## Homo sapiens Forkhead box protein E1 (FOXE1)

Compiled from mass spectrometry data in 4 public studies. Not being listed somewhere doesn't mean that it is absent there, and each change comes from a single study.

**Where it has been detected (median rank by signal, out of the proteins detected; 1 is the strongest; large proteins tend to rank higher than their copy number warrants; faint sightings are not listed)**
fibroblasts | no. 4700 of 7600 (1 study)

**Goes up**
osteogenic induction for 14 days vs growth medium (day 0), mock control cells — human ASC/TERT1 adipose-derived mesenchymal stem cells carrying an empty vector — quantified only in mock day 14 (n=3)
squamous cell carcinoma vs adenocarcinoma — early-stage non-small cell lung cancer tumours — 2.9× (n=32)

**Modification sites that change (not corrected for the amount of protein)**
S308 phosphorylation (O00358): DYRK1A(WT)-SFB overexpression vs parental — human RPE-1 retinal pigment epithelial cells — 2.3× higher (n=4)
S308 phosphorylation (O00358): kinase-dead DYRK1A(K188R)-SFB vs wild-type DYRK1A-SFB overexpression — human RPE-1 retinal pigment epithelial cells — 1.5× lower (n=4)